**Effect of short-term amoxicillin on small intestinal bile acids in female C57BL/6 mice**

Female C57BL/6 mice on standard chow received amoxicillin in their drinking water for 24 hours, or pH-matched water. Small intestinal luminal contents were then analysed by targeted LC-MS/MS for bile acids. Amoxicillin depletes gut bacteria. Those bacteria carry bile salt hydrolases that deconjugate bile acids, and some perform the 7-alpha-dehydroxylation that makes secondary bile acids.

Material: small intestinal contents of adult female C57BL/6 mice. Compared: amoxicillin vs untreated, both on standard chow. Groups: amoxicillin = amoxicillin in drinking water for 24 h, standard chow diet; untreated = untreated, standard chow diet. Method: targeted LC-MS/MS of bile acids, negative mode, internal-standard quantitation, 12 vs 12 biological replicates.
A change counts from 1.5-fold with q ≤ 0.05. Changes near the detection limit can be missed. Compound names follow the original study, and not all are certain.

Of 11 compounds compared, 2 were higher and 6 lower in “amoxicillin” than in “untreated”.

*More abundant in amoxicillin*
• Taurochenodeoxycholic acid  1.9×, 12/12 agree, q=0.03
• Taurocholic acid  1.9×, 12/12 agree, q=0.03

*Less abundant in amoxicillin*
• beta-Muricholic acid  36×, 12/12 agree, q=4e-07
• Cholic acid  25×, 12/12 agree, q=4e-07
• Chenodeoxycholic acid  17×, 12/12 agree, q=6e-06
• Taurodeoxycholic acid  15×, 12/12 agree, q=4e-07
• Glycodeoxycholic acid  14×, 12/12 agree, q=2e-11
• Taurolithocholic acid  7.7×, 12/12 agree, q=3e-08

The largest falls are in unconjugated bile acids (beta-muricholic, cholic and chenodeoxycholic acid) and in the secondary bile acid conjugates taurodeoxycholic, glycodeoxycholic and taurolithocholic acid. This fits a loss of bacterial deconjugation and dehydroxylation. Taurocholic and taurochenodeoxycholic acid roughly double.